Title: Glycine max LOC100789630 (Kunitz trypsin inhibitor)

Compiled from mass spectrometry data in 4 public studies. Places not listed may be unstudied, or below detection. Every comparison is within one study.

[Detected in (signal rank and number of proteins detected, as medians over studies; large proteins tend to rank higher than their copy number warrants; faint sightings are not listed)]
- alternative protein food — rank 1100 of 4300 (1 study)
- tofu — rank 750 of 1300 (1 study)
- radicle — rank 1500 of 3100 (1 study)
- root — rank 3700 of 5500 (1 study)